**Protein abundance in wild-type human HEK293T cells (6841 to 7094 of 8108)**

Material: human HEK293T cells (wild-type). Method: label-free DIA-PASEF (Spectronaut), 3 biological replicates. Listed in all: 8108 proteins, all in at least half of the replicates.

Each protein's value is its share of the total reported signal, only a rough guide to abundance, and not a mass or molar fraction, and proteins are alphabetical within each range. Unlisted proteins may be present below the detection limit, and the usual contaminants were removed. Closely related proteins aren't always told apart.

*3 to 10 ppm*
symbol	protein
A8K4T2	cDNA FLJ76281, highly similar to Homo sapiens DnaJ (Hsp40) homolog, subfamily C, member 7 (DNAJC7), mRNA
ACSS3	Acyl-CoA synthetase short-chain family member 3, mitochondrial
ADGRE5	Adhesion G protein-coupled receptor E5
ADGRL1	Adhesion G protein-coupled receptor L1
AFAP1	Actin filament-associated protein 1
AGPAT4	1-acyl-sn-glycerol-3-phosphate acyltransferase delta
AGPAT5	1-acyl-sn-glycerol-3-phosphate acyltransferase epsilon
AKAP7	A-kinase anchor protein 7 isoform gamma
ALG10/ALG10B	Dol-P-Glc:Glc(2)Man(9)GlcNAc(2)-PP-Dol alpha-1,2-glucosyltransferase
ALG11	GDP-Man:Man(3)GlcNAc(2)-PP-Dol alpha-1,2-mannosyltransferase
ALKBH7	Alpha-ketoglutarate-dependent dioxygenase alkB homolog 7, mitochondrial
AMACR	Alpha-methylacyl-CoA racemase
AMMECR1	Nuclear protein AMMECR1
ANKRD26	Ankyrin repeat domain-containing protein 26
ANKS3	Ankyrin repeat and sterile alpha motif domain containing 3
ARHGAP12	Rho GTPase-activating protein 12
ARHGAP29	Rho GTPase-activating protein 29
ARHGAP39	Rho GTPase-activating protein 39
ARMC7	Armadillo repeat-containing protein 7
ARSK	Arylsulfatase K
ASNSD1	Asparagine synthetase domain-containing protein 1
AUTS2	Autism susceptibility gene 2 protein
BBS9	Protein PTHB1
BCL2L12	Bcl-2-like protein 12
BORA	Protein aurora borealis
BORCS8	BLOC-1-related complex subunit 8
BTBD1	BTB/POZ domain-containing protein 1
C19orf53	Leydig cell tumor 10 kDa protein homolog
CA13	Carbonic anhydrase 13
CAMK1D	Calcium/calmodulin-dependent protein kinase type 1D
CASP10	Caspase-10
CASP8AP2	CASP8-associated protein 2
CCDC138	Coiled-coil domain-containing protein 138
CCDC14	Coiled-coil domain-containing protein 14
CCDC28B	Coiled-coil domain-containing protein 28B
CCDC71L	Coiled-coil domain-containing protein 71L
CEP295	Centrosomal protein of 295 kDa
CEP68	Centrosomal protein 68
CERK	Ceramide kinase
CFAP97	Cilia- and flagella-associated protein 97
CHTF8	Chromosome transmission fidelity protein 8 homolog
CLPTM1	Putative lipid scramblase CLPTM1
COP1	E3 ubiquitin-protein ligase COP1
CPAP	Centrosomal P4.1-associated protein
CPEB4	Cytoplasmic polyadenylation element-binding protein 4
CTBS	Di-N-acetylchitobiase
CTDSPL	CTD small phosphatase-like protein
CYBC1	Cytochrome b-245 chaperone 1
CYLN2	Cytoplasmic linker 2, isoform CRA_b
DAB2IP	Disabled homolog 2-interacting protein
DCAF12	DDB1- and CUL4-associated factor 12
DCLK2	Serine/threonine-protein kinase DCLK2
DEF6	Differentially expressed in FDCP 6 homolog
DEPTOR	DEP domain-containing mTOR-interacting protein
DGLUCY	D-glutamate cyclase, mitochondrial
DKFZp434N101	Phosphoinositide phospholipase C
DMWD	Dystrophia myotonica WD repeat-containing protein
DPAGT1	UDP-N-acetylglucosamine--dolichyl-phosphate N-acetylglucosaminephosphotransferase
DPM3	Dolichol-phosphate mannosyltransferase subunit 3
DPY19L1	Dpy-19 like C-mannosyltransferase 1
EFCAB7	EF-hand calcium-binding domain-containing protein 7
EMC10	ER membrane protein complex subunit 10
ENOX2	Ecto-NOX disulfide-thiol exchanger 2
EOGT	EGF domain-specific O-linked N-acetylglucosamine transferase
EPC1	Enhancer of polycomb homolog 1
ERBB2	Receptor tyrosine-protein kinase erbB-2
ERGIC1	Endoplasmic reticulum-Golgi intermediate compartment protein 1
ETV3	ETS translocation variant 3
ETV6	Transcription factor ETV6
EVI5L	EVI5-like protein
FAAP24	Fanconi anemia core complex-associated protein 24
FAM120C	Constitutive coactivator of PPAR-gamma-like protein 2
FAM185A	Protein FAM185A
FAM234B	Protein FAM234B
FAM89A	Protein FAM89A
FBLN1	Fibulin-1
FBXO33	F-box only protein 33
FBXW2	F-box/WD repeat-containing protein 2
FERRY3	Ferry endosomal RAB5 effector complex subunit 3
FHIP2B	FHF complex subunit HOOK-interacting protein 2B
FN1	Fibronectin
FOXP2	Forkhead box protein P2
GABPB1	GA-binding protein subunit beta-1
GALNT7	N-acetylgalactosaminyltransferase 7
GBP5	Guanylate-binding protein 5
GLMP	Glycosylated lysosomal membrane protein
GPAT3	Glycerol-3-phosphate acyltransferase 3
GPATCH2L	G patch domain-containing protein 2-like
GPRC5C	G-protein coupled receptor family C group 5 member C
GRK5	G protein-coupled receptor kinase 5
GRN	Progranulin
HDAC4	Histone deacetylase 4
HDAC5	Histone deacetylase 5
HMG20B	SWI/SNF-related matrix-associated actin-dependent regulator of chromatin subfamily E member 1-related
HPS1	HPS1 biogenesis of lysosomal organelles complex 3 subunit 1
HTD2	Hydroxyacyl-thioester dehydratase type 2, mitochondrial
ITFG1	T-cell immunomodulatory protein
ITGA7	Integrin alpha-7
KANK1	KN motif and ankyrin repeat domain-containing protein 1
KAZN	Kazrin
KBTBD2	Kelch repeat and BTB domain-containing protein 2
KCNAB2	Voltage-gated potassium channel subunit beta-2
KCTD1	Potassium channel tetramerization domain containing 1
KCTD17	BTB/POZ domain-containing protein KCTD17
KIF18A	Kinesin-like protein KIF18A
KLC3	Kinesin light chain 3
KLHL20	Kelch-like protein 20
KLHL41	Kelch-like protein 41
KRBA1	Protein KRBA1
LAMA1	Laminin subunit alpha-1
LAMA5	Laminin subunit alpha-5
LENG1	Leukocyte receptor cluster member 1
LIX1L	LIX1-like protein
LPIN1	Phosphatidate phosphatase LPIN1
LRRC8B	Volume-regulated anion channel subunit LRRC8B
MAGEA10	Melanoma-associated antigen 10
MAN1A1	Mannosyl-oligosaccharide 1,2-alpha-mannosidase IA
MAP2K5	Dual specificity mitogen-activated protein kinase kinase 5
MAP4K2	Mitogen-activated protein kinase kinase kinase kinase 2
MAST3	Microtubule-associated serine/threonine-protein kinase 3
MCL1	Induced myeloid leukemia cell differentiation protein Mcl-1
MEX3C	RNA-binding E3 ubiquitin-protein ligase MEX3C
MIGA1	Mitoguardin 1
MLLT10	Protein AF-10
MNX1	Motor neuron and pancreas homeobox protein 1
MON1A	Vacuolar fusion protein MON1 homolog A
MSX2	Homeobox protein MSX-2
MTRFR	Mitochondrial translation release factor in rescue
MVB12B	Multivesicular body subunit 12B
MYLK	Myosin light chain kinase, smooth muscle
NDUFB1	NADH dehydrogenase [ubiquinone] 1 beta subcomplex subunit 1
NECTIN1	Nectin-1
NFKBIL1	NF-kappa-B inhibitor-like protein 1
NLGN1	Neuroligin-1
PBXIP1	Pre-B-cell leukemia transcription factor-interacting protein 1
PCGF5	Polycomb group RING finger protein 5
PDE7A	High affinity 3',5'-cyclic-AMP phosphodiesterase 7A
PDE9A	High affinity cGMP-specific 3',5'-cyclic phosphodiesterase 9A
PDLIM4	PDZ and LIM domain protein 4
PDP2	[Pyruvate dehydrogenase [acetyl-transferring]]-phosphatase 2, mitochondrial
PET117	Protein PET117 homolog, mitochondrial
PGM5	Phosphoglucomutase-like protein 5
PGPEP1	Pyroglutamyl-peptidase 1
PIBF1	Progesterone-induced-blocking factor 1
PIK3CB	Phosphatidylinositol 4,5-bisphosphate 3-kinase catalytic subunit beta isoform
PJA2	E3 ubiquitin-protein ligase Praja-2
PKMYT1	Membrane-associated tyrosine- and threonine-specific cdc2-inhibitory kinase
PLEKHA3	Pleckstrin homology domain-containing family A member 3
PLEKHA7	Pleckstrin homology domain containing A7
PLEKHM1	Pleckstrin homology domain-containing family M member 1
PNMA1	Paraneoplastic antigen Ma1
PODXL2	Podocalyxin-like protein 2
POLR2F	DNA-directed RNA polymerases I, II, and III subunit RPABC2
POLR3K	DNA-directed RNA polymerase III subunit RPC10
PPM1L	Protein phosphatase 1L
PPP1R11	E3 ubiquitin-protein ligase PPP1R11
PPP1R14C	Protein phosphatase 1 regulatory subunit 14C
PPP2R3A	Serine/threonine-protein phosphatase 2A regulatory subunit B'' subunit alpha
PRKAR1B	cAMP-dependent protein kinase type I-beta regulatory subunit
PRPF40B	Pre-mRNA-processing factor 40 homolog B
PTDSS2	Phosphatidylserine synthase 2
PTPN18	Tyrosine-protein phosphatase non-receptor type 18
PTPN3	Tyrosine-protein phosphatase non-receptor type 3
PWWP2A	PWWP domain-containing protein 2A
RAP1GAP	Rap1 GTPase-activating protein 1
RASA3	Ras GTPase-activating protein 3
RBIS	Ribosomal biogenesis factor
RBPMS2	RNA-binding protein with multiple splicing 2
RCAN1	Calcipressin-1
RFT1	Man(5)GlcNAc(2)-PP-dolichol translocation protein RFT1
RNF141	RING finger protein 141
RNF41	E3 ubiquitin-protein ligase NRDP1
RNPC3	RNA-binding region-containing protein 3
RTL8C	Retrotransposon Gag-like protein 8C
RWDD2A	RWD domain-containing protein 2A
SDHAF1	Succinate dehydrogenase assembly factor 1, mitochondrial
SEMA4C	Semaphorin-4C
SERAC1	Protein SERAC1
SERPINE2	Glia-derived nexin
SETD5	Histone-lysine N-methyltransferase SETD5
SH3PXD2A	SH3 and PX domain-containing protein 2A
SHB	SH2 domain-containing adapter protein B
SINHCAF	SIN3-HDAC complex-associated factor
SIX1	Homeobox protein SIX1
SLC23A2	Solute carrier family 23 member 2
SLC25A23	Mitochondrial adenyl nucleotide antiporter SLC25A23
SLC30A5	Proton-coupled zinc antiporter SLC30A5
SLC50A1	Sugar transporter SWEET1
SMIM8	Small integral membrane protein 8
SNAP91	Clathrin coat assembly protein AP180
SNAPC3	snRNA-activating protein complex subunit 3
SPARC	SPARC
SPOP	Speckle-type POZ protein
SPRTN	DNA-dependent metalloprotease SPRTN
SPRY1	Protein sprouty homolog 1
SSH1	Protein phosphatase Slingshot homolog 1
STAMBPL1	AMSH-like protease
STARD3	StAR-related lipid transfer protein 3
STARD5	StAR-related lipid transfer protein 5
STEAP2	Metalloreductase STEAP2
STK16	Serine/threonine-protein kinase 16
STOML1	Stomatin-like protein 1
SYDE2	Rho GTPase-activating protein SYDE2
SYK	Tyrosine-protein kinase SYK
TAF4B	Transcription initiation factor TFIID subunit 4B
TANK	TRAF family member-associated NF-kappa-B activator
TASP1	Threonine aspartase 1
TBC1D12	TBC1 domain family member 12
TBKBP1	TANK-binding kinase 1-binding protein 1
TBX3	T-box transcription factor TBX3
TENT2	Poly(A) RNA polymerase GLD2
TFDP2	Transcription factor Dp-2
TGDS	dTDP-D-glucose 4,6-dehydratase
TGFB1I1	Transforming growth factor beta-1-induced transcript 1 protein
TGFBR3	Transforming growth factor beta receptor type 3
TLNRD1	Talin rod domain-containing protein 1
TMED1	Transmembrane emp24 domain-containing protein 1
TMEM161A	Transmembrane protein 161A
TMEM230	Transmembrane protein 230
TNKS	Poly [ADP-ribose] polymerase tankyrase-1
TNRC6C	Trinucleotide repeat-containing gene 6C protein
TP53I11	Tumor protein p53-inducible protein 11
TRADD	Tumor necrosis factor receptor type 1-associated DEATH domain protein
TRAF5	TNF receptor-associated factor 5
TRIM41	E3 ubiquitin-protein ligase TRIM41
TRPC4AP	Short transient receptor potential channel 4-associated protein
TRPS1	Zinc finger transcription factor Trps1
TTC13	Tetratricopeptide repeat protein 13
TTLL4	Tubulin monoglutamylase TTLL4
TULP3	Tubby-related protein 3
TYRO3	Tyrosine-protein kinase receptor TYRO3
UBASH3B	Ubiquitin-associated and SH3 domain-containing protein B
UBN1	Ubinuclein-1
UFSP1	Ufm1-specific protease 1
UNC5B	Netrin receptor UNC5B
VEZT	Vezatin
WIPF1	WAS/WASL-interacting protein family member 1
WIPF3	WAS/WASL-interacting protein family member 3
WWC2	Protein WWC2
XBP1	X-box-binding protein 1
YY1AP1	YY1-associated protein 1
ZBED3	Zinc finger BED domain-containing protein 3
ZBTB34	Zinc finger and BTB domain-containing protein 34
ZFAND6	AN1-type zinc finger protein 6
ZKSCAN1	Zinc finger protein with KRAB and SCAN domains 1
ZNF148	Zinc finger protein 148
ZNF250	Zinc finger protein 250
ZNF581	Zinc finger protein 581
ZNF655	Zinc finger protein 655
ZNF740	Zinc finger protein 740
ZNF747	Zinc finger protein 747
ZNF771	Zinc finger protein 771
ZNRF2	E3 ubiquitin-protein ligase ZNRF2
ZXDC	Zinc finger protein ZXDC